## H16_A3285 – Probable extra-cytoplasmic solute receptor, Cupriavidus necator

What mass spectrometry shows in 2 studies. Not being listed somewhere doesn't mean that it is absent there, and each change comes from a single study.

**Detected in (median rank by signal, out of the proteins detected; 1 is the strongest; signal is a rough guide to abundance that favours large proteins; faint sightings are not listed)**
• cultured cells: no. 880 of 3100 (2 studies, 450 to 1300)

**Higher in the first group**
• 5% CO2 vs 0.05% CO2 [Cupriavidus necator H16 strain 2071 autotrophic cultures]: 2.8× (n=3)

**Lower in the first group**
• dilution rate 0.25 per h vs 0.05 per h, both fructose-limited [Cupriavidus necator H16 cells from substrate-limited chemostats]: 3× (n=4)
• dilution rate 0.25 per h vs 0.05 per h, both formate-limited [Cupriavidus necator H16 cells from substrate-limited chemostats]: 2.3× (n=4)